PI4K2A (phosphatidylinositol 4-kinase type 2 alpha), Equus caballus [ENSECAP00000006522]

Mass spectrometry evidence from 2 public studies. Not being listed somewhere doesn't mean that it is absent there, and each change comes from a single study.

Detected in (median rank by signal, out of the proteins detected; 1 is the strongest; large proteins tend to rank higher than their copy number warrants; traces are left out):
myofibroblasts — no. 740 of 3200 (1 study)
left ventricle — no. 2600 of 4500 (1 study)
right ventricle — no. 2700 of 4600 (1 study)
right atrium — no. 2800 of 4800 (1 study)
left atrium — no. 3000 of 4500 (1 study)